Serum lipids of male race-walking athletes immediately after a race walk compared with fasting rest

Male student race walkers gave fasting blood at 8:20 am, walked a race, and gave blood again right after finishing at about 10:30 am. Serum lipids were measured with a targeted lipid panel by liquid chromatography and tandem mass spectrometry. During prolonged endurance exercise, adipose tissue breaks down stored triglycerides and releases free fatty acids into the blood to fuel working muscle.

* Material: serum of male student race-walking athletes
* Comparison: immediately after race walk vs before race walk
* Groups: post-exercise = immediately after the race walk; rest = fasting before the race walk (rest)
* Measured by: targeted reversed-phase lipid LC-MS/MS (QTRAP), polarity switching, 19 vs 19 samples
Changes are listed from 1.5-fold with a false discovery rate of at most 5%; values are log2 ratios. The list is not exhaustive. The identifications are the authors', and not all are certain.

Of 407 compounds tested, 4 were higher and none lower in “post-exercise” than in “rest”.

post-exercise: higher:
name,log2_ratio,same_direction_in,q
FA 20:1,+1.3,18/19,0.001
FA 20:2,+1.1,18/19,0.006
FA 18:3,+1.0,18/19,0.01
FA 16:1,+1.0,18/19,0.002

Every lipid that rose was a free fatty acid: monounsaturated FA 16:1 and FA 20:1 and polyunsaturated FA 18:3 and FA 20:2. This fits the well-known release of fatty acids from fat stores during sustained exercise. The two samples were also taken at different times of day, and only the first was taken fasting.